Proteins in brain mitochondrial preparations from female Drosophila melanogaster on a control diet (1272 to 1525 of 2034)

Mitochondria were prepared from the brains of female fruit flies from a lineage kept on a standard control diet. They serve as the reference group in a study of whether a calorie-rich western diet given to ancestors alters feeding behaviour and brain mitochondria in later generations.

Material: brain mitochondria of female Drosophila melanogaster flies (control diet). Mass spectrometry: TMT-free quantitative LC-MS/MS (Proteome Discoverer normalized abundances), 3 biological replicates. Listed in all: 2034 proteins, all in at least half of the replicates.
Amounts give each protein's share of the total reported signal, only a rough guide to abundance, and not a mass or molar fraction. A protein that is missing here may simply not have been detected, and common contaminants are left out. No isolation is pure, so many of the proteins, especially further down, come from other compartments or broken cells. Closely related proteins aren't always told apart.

Gene,Protein id,Description,Abundance (ppm)
CG11017,CG11017,RE64176p,55
Eip55E,Q7JXZ2,Gamma-cystathionase,55
AMPdeam,X2JEY5,AMP deaminase,55
CG15684,A0A0B4JCZ0,Oxysterol-binding protein,55
Cyp12a4,Q9VE00,"Probable cytochrome P450 12a4, mitochondrial",55
Q9VKZ7_DROME,Q9VKZ7,Nicalin,55
TBCB,A1ZBM2,Tubulin-binding cofactor B,54
Zn72D,Q86BI3,"Zinc-finger protein at 72D, isoform B",54
Cyt-b5-r,P19967,Cytochrome b5-related protein,54
NAT1,A1Z968,isoform D,54
Glo1,A1Z6X6,Glyoxalase I,54
Cdk5,P48609,Cyclin-dependent kinase 5 homolog,53
RpL6,Q9V9W3,60S ribosomal protein L6,53
CNPYb,Q9VVW7,Canopy b,53
Dmel\CG14275,Q9VLP1,GEO08095p1,53
Nop60B,O44081,H/ACA ribonucleoprotein complex subunit 4,53
eIF3h,Q9U9Q4,Eukaryotic translation initiation factor 3 subunit H,53
Vps13,A1Z713,Intermembrane lipid transfer protein Vps13,53
EMC10,Q8IPT0,ER membrane protein complex subunit 10,53
BcDNA:RH54117,A0A0B4K6E6,"Uncharacterized protein, isoform C",53
CG17202,Q9VG76,c-Myc-binding protein homolog,53
yellow-c,Q9VJQ3,Protein yellow,53
Ufm1,A8DYH2,Ubiquitin-fold modifier 1,52
DCP1,Q9W1H5,"Decapping protein 1, isoform A",52
jus,Q32KC6,GH08757p,52
Nmt,O61613,Glycylpeptide N-tetradecanoyltransferase,52
AIMP1,A1Z7K8,AaRS-interacting multifunctional protein 1,52
Dmel\CG8507,Q9VH64,LD29322p,52
Rab8,O18338,LD44762p,52
witty,Q9VLP0,IP04187p,52
Mob4,Q7K0E3,MOB kinase activator-like 4,52
Usp30,Q9W462,Ubiquitin carboxyl-terminal hydrolase 30 homolog,52
Nak,Q9VJ30,"Numb-associated kinase, isoform A",52
RSG7,Q9VXA3,LP21163p,52
GstE9,Q7K8X7,Glutathione S transferase E9,52
vnc,Q9VT75,N-terminal amino-acid N(alpha)-acetyltransferase NatA,52
Dmel\CG10184,Q9VCK6,LD34157p,52
Prx6005,Q9VQI7,Peroxiredoxin 6005,51
wuho,Q9W415,tRNA (guanine-N(7)-)-methyltransferase non-catalytic subunit wuho,51
Dmel\CG13026,Q9VV95,"Uncharacterized protein, isoform B",51
Mhc,P05661,"Myosin heavy chain, muscle",51
mRRF1,Q9VSW4,"Ribosome-recycling factor, mitochondrial",51
eIF3g1,Q9W4X7,Eukaryotic translation initiation factor 3 subunit G-1,51
Dmel\CG3662,Q9VPT9,Integral membrane protein 2,51
Sec16,X2JEM2,"Secretory 16, isoform I",51
Dmel\CG5653,Q9VSR8,Amino_oxidase domain-containing protein,50
Gfat2,Q9VAW3,Glutamine--fructose-6-phosphate transaminase (isomerizing),50
Dmel\CG3270,A1Z6N5,FAD-dependent oxidoreductase domain-containing protein 1,50
Dmel\CG3999,Q9VH09,Glycine cleavage system P protein,50
AANATL2,Q9VMG0,Arylalkylamine N-acetyltransferase-like 2,50
rogdi,Q9VVE2,Protein rogdi,50
Dmel\CG13108,Q9VLE1,RH63449p,50
CG14308,CG14308,"Uncharacterized protein, isoform C",50
ND-B14.5B,Q9VQM2,NADH dehydrogenase [ubiquinone] 1 subunit C2,50
spartin,Q9VN45,Protein spartin,50
Dmel\CG1890,Q9V9U7,Tubulin-specific chaperone A,50
BicD,M9PDB8,"Bicaudal D, isoform D",50
Dmel\CG5044,Q86BP1,"3-hydroxyisobutyryl-CoA hydrolase, mitochondrial",50
Pfdn2,Q9VTE5,Probable prefoldin subunit 2,50
CG31367,CG31367,AT20168p,49
kairos,Q9VWW2,GH13094p,49
NP15.6,Q9V3L7,Complex I-ESSS,49
eIF4E1,P48598,Eukaryotic translation initiation factor 4E1,49
Slh,Q24179,Protein sly1 homolog,49
Lar,M9PD76,Protein-tyrosine-phosphatase,49
Srp72,Q9VDK7,Signal recognition particle subunit SRP72,49
CSN4,Q9V345,COP9 signalosome complex subunit 4,49
Dmel\CG5567,Q9VVL5,FI11325p,49
twf,Q9VFM9,Twinfilin,49
CG16760,CG16760,Inosine phosphorylase,49
Gel,Q07171,Gelsolin,49
trc,Q9NBK5,Serine/threonine-protein kinase tricornered,49
Pfdn6,Q9VW56,Probable prefoldin subunit 6,49
Dmel\CG12237,Q9VWF0,LP01149p,48
Glut1,Q8IRI6,Glucose transporter type 1,48
Ubc10,Q7K738,Ubiquitin-conjugating enzyme E2-18 kDa,48
Pdp,Q9W3Q1,GM14286p,48
boca,Q8T9B6,LDLR chaperone boca,48
CSN7,Q9V4S8,COP9 signalosome complex subunit 7,48
TIM14,B7Z0G3,"Uncharacterized protein, isoform B",48
Con,Q6AWM0,isoform B,48
Pmm2,Q9VTZ6,Phosphomannomutase,48
GckIII,Q9VEN3,non-specific serine/threonine protein kinase,48
Dmel\CG1561,Q7KV34,CHK domain-containing protein,48
CG10417,Q7K4Q5,Probable protein phosphatase CG10417,48
rdgBbeta,Q9U9P7,Cytoplasmic phosphatidylinositol transfer protein 1,48
Dmel\CG10126,Q86PF4,GH08978p,48
Ptp99A,Q9VAL5,Protein-tyrosine-phosphatase,48
Dmel\CG9281,Q9VXR5,ATP-binding cassette sub-family F member 2,48
14-3-3epsilon,P92177,14-3-3 protein epsilon,47
PCB,Q7KN97,Pyruvate carboxylase,47
enc,M9PH77,"Encore, isoform F",47
Dmel\CG1983,Q9VA97,Pyridoxal phosphate homeostasis protein,47
Lmpt,M9MRX0,"Limpet, isoform J",47
Rpe,Q95RV5,Ribulose-phosphate 3-epimerase,47
CG30022;CG30023,Q86PD3,"Persulfide dioxygenase ETHE1, mitochondrial",47
AP-1mu,O62531,"Adaptor protein complex 1, mu subunit",46
Esyt2,A0A0B4K6F9,"Extended synaptotagmin-like protein 2, isoform C",46
RpL35A,Q9VNB9,60S ribosomal protein L35a,46
Mtch,Q9V3Y4,LD43650p,46
TM9SF4,Q9V3N6,Transmembrane 9 superfamily member,46
Iswi,Q24368,Chromatin-remodeling complex ATPase chain Iswi,46
sra,Q9XZL8,Protein sarah,46
Cyp28d1,Q9VMT5,Probable cytochrome P450 28d1,46
AIF,Q9VQ79,"Putative apoptosis-inducing factor 1, mitochondrial",46
Dip-C,Q9VG79,"Dipeptidase C, isoform A",46
mRpL15,Q9VPF6,"39S ribosomal protein L15, mitochondrial",46
U2af50,M9NF89,U2 snRNP auxiliary factor large subunit,46
faf,P55824,Probable ubiquitin carboxyl-terminal hydrolase FAF,45
Dmel\CG2082,Q9VNH7,"Uncharacterized protein, isoform A",45
Dmel\CG13601,A0A0B4KGV7,"Uncharacterized protein, isoform B",45
Nt5c,A1Z7V9,FI20020p1,45
rumpel,Q9W3R0,FI02094p,45
swm,M9PDF2,"Second mitotic wave missing, isoform C",45
anon-WO02059370.13,Q9VDT5,Carboxypeptidase,45
CG1307,O97067,Probable peptidyl-tRNA hydrolase 2,45
caz,Q27294,RNA-binding protein cabeza,45
Gasp,Q9VNL0,isoform A,45
Dmel\CG32638,Q8IR72,FI19011p1,45
Syb,P18489,Synaptobrevin,44
Dmel\CG8132,Q9VHE4,omega-amidase,44
Wbp2,Q9VU19,"WW domain binding protein 2, isoform E",44
GILT1,Q95RA9,GILT-like protein 1,44
CRAT,Q9VI16,"Carnitine O-Acetyl-Transferase, isoform A",44
5PtaseI,B7Z0Q1,isoform G,44
ACSL1,Q9VVT8,Long-chain-fatty-acid--CoA ligase,44
CG9705,Q9VVA0,Cold shock domain-containing protein CG9705,44
Adar,A0A6H2EFI6,"Adenosine deaminase acting on RNA, isoform Q",44
CG31188,CG31188,procollagen-proline 4-dioxygenase,44
tws,P36872,Protein phosphatase PP2A 55 kDa regulatory subunit,44
Hou,Q9VWS1,Houki,44
Mkk4,O61444,"MAP kinase kinase 4, isoform A",44
CG9338,Q9VIH9,UPAR/Ly6 domain-containing protein CG9338,44
p38b,O61443,Mitogen-activated protein kinase p38b,44
Dmel\CG11474,Q9W299,Sugar phosphate phosphatase,43
Mlp84B,Q24400,Muscle LIM protein Mlp84B,43
poe,Q9VLT5,Protein purity of essence,43
asrij,A0A0B4KF31,"Asrij, isoform B",43
TpnC25D,Q9VMT2,GEO07854p1,43
Dhod,P32748,"Dihydroorotate dehydrogenase (quinone), mitochondrial",43
eIF3m,Q7JVI3,Eukaryotic translation initiation factor 3 subunit M,43
Mlc-c,M9NEW1,"Myosin light chain cytoplasmic, isoform B",43
tty,Q9U6L4,Protein tweety,43
iPLA2-VIA,Q7KUD4,"Calcium-independent phospholipase A2 VIA, isoform B",42
CkIIalpha,P08181,Casein kinase II subunit alpha,42
Dmel\CG18528,Q9VC87,RE57978p,42
CG15028,CG15028,"Uncharacterized protein, isoform B",42
tsu,Q9V535,RNA-binding protein 8A,42
GlnRS,Q9Y105,Probable glutamine--tRNA ligase,42
Dmel\CG12531,Q9VWD3,"Uncharacterized protein, isoform A",42
CG8891,Q9VMW7,Inosine triphosphate pyrophosphatase,42
Dmel\CG2915,Q0E9F9,Zinc carboxypeptidase A 1,42
Arpc3A,Q9VF28,Actin-related protein 2/3 complex subunit 3,42
Arpc5,Q9VQD8,Actin-related protein 2/3 complex subunit 5,42
CkIalpha,P54367,Casein kinase I isoform alpha,42
Kyat,Q8SXC2,Cysteine-S-conjugate beta-lyase 2,42
CG6448,M9PDE6,"Uncharacterized protein, isoform K",42
dock,Q8IPW2,SH2/SH3 adapter protein dreadlocks,41
lola,Q867Z4,"Longitudinals lacking protein, isoforms F/I/K/T",41
pic,Q9XYZ5,DNA damage-binding protein 1,41
Dmel\CG5554,A0A0B4LHC9,Thioredoxin-related transmembrane protein 1,41
cd,Q9VCW2,Cardinal,41
Pgam5,O46084,"Serine/threonine-protein phosphatase Pgam5, mitochondrial",41
Tango11,Q961C9,Transport and Golgi organization protein 11,41
Tsf2,Q9VTZ5,Transferrin 2,41
Zasp52,A1ZA47,PDZ and LIM domain protein Zasp,41
Asator,Q9V4D6,isoform D,40
Osbp,Q9VC05,Oxysterol-binding protein,40
Dmel\CG17597,Q9VJ44,propanoyl-CoA C-acyltransferase,40
sicily,Q9VYS5,"NADH dehydrogenase (ubiquinone) complex I, assembly factor 6 homolog",40
Pde9,Q9VYJ0,Phosphodiesterase,40
pyd3,Q9VI04,Beta-alanine synthase,40
SCaMC,SCaMC,,40
anon-35F/36A,Q9NK57,NIF3-like protein 1,40
cg1316,Q9VZE4,RE70333p,40
CanB,P48451,Calcineurin subunit B type 1,40
eIF5,Q9VXK6,Eukaryotic translation initiation factor 5,40
Gar1,Q7KVQ0,H/ACA ribonucleoprotein complex subunit 1,40
MagR,Q8T3X9,"Iron-sulfur cluster assembly 1 homolog, mitochondrial",40
sky,Q9VIH7,GTPase-activating protein skywalker,39
Treh,Q9W2M2,Trehalase,39
CG13818,CG13818,"Uncharacterized protein, isoform E",39
mindy3,Q9VWN5,Ubiquitin carboxyl-terminal hydrolase MINDY-3 homolog,39
gammaCOP,A0A0B4KHL2,Coatomer subunit gamma,39
shv,Q9VPQ2,DnaJ homolog shv,39
bif,M9PHA0,"Bifocal, isoform F",39
eIF2beta,P41375,Eukaryotic translation initiation factor 2 subunit 2,39
Sep15,Q9VVJ7,CG7484 protein,39
Dmel\CG4390,Q7KSB5,S-formylglutathione hydrolase,39
BcDNA:RE30174,Q9VZZ6,CG16985 protein,39
mtSSB,P54622,"Single-stranded DNA-binding protein, mitochondrial",39
jeb,Q95NU8,GH16255p,39
mRpL37,Q9VGW9,Large ribosomal subunit protein mL37,39
CG10977,CG10977,AT14559p,39
woc,A8JRE3,"Without children, isoform B",39
Cdc5,Q9W0R0,"Cell division cycle 5, isoform A",39
Dg,A0A0C4DHF6,Alpha-dystroglycan,39
santa-maria,Q9VM10,"Scavenger receptor acting in neural tissue and majority of rhodopsin is absent, isoform A",39
EMC2A,Q9VEQ1,"ER membrane protein complex subunit 2A, isoform A",39
primo-1,P82890,Low molecular weight phosphotyrosine protein phosphatase 1,39
IMPPP,IMPPP,Immune-induced peptides,39
Lrp4,Lrp4,"LDL receptor related protein 4, isoform B",38
spab,A1Z7M0,Space blanket,38
Lis-1,Q7KNS3,Lissencephaly-1 homolog,38
PpD3,Q9VH81,Protein-serine/threonine phosphatase,38
Rab18,Q9W4A0,GH11193p,38
CG2200,Q9VYH3,Probable alpha-aspartyl dipeptidase,38
Cyp28a5,Q9V419,Probable cytochrome P450 28a5,38
p24-2,Q86BA5,LP01981p,38
GstD2,Q9VG98,Glutathione S-transferase D2,37
CG7611,Q7K0L4,WD repeat-containing protein 26 homolog,37
Ect3,Q9VGE7,Beta-galactosidase,37
Dmel\CG44245,Q9W2J5,"Uncharacterized protein, isoform A",37
alpha-PheRS,Q9W3J5,Phenylalanine--tRNA ligase alpha subunit,37
CG11007,Q7JW12,Thioredoxin-related transmembrane protein 2 homolog,37
mRpS23,Q8IP62,Mitochondrial ribosomal protein S23,37
PIP82,Q9W3E2,Protein PIP82,37
Dmel\CG7135,Q9VWY5,CHK domain-containing protein,37
Proc,Q9VLV9,Proctolin,37
Cul2,Q9V9R2,"Cullin 2, isoform A",37
LSm7,Q9VJI7,U6 snRNA-associated Sm-like protein LSm7,37
su(r),Q9W374,Dihydropyrimidine dehydrogenase,37
Dmel\CG5023,Q9I7J0,GH21596p,37
deltaCOP,Q9W555,Coatomer subunit delta,36
HDAC1,Q94517,Histone deacetylase HDAC1,36
Fis1,B7YZT2,Mitochondrial fission 1 protein,36
ND-B16.6,Q9W402,Complex I-B16.6,36
rngo,Q9VXF9,AT13091p,36
ens,A8JNK1,"Ensconsin, isoform F",36
Dmel\CG8839,Q7K2E1,LD05247p,36
LysRS,Q9W327,Lysine--tRNA ligase,36
Gal,Q9VMJ5,Acid beta-galactosidase,36
Snx3,Q9VG51,Sorting nexin-3,36
GABA-B-R2,A0A0B4LHR4,"Metabotropic GABA-B receptor subtype 2, isoform C",36
Snx27,Q9W486,LD13361p,36
jar,Q01989,Myosin heavy chain 95F,36
DmRH27,Q9VTC1,RNA helicase,36
Dmel\CG1764,Q9VYF0,Dimethylargininase,36
D2hgdh,Q7K511,"D-2-hydroxyglutarate dehydrogenase, mitochondrial",36
SelR,Q8INK9,Methionine-R-sulfoxide reductase B1,36
dnc,P12252,"3',5'-cyclic-AMP phosphodiesterase",35
scf,Q9W0H8,Reticulocalbin-3,35
ABCB7,Q9W0C5,"ATP binding cassette subfamily B member 7, isoform A",35
CstF64,Q9VE52,Cleavage stimulation factor 64 kD subunit,35
nudC,Q9VVA6,Nuclear migration protein nudC,35
l(1)G0320,Q9W335,Signal sequence receptor subunit alpha,34
anon2A5,Q9VES8,RE28913p,34
Ccp84Ae,O97062,Ccp84Ae,34
Swip-1,Q9VJ26,EF-hand domain-containing protein D2 homolog,34
cg6961,Q9VWQ3,LD35981p,34
shg,Q24298,DE-cadherin,34
SelT,Q9VMV6,Thioredoxin reductase-like selenoprotein T homolog CG3887,34
Dmel\CG6356,Q9VCA0,FI05810p,34
anon-EST:fe1H12,Q7K4M9,LD31969p,34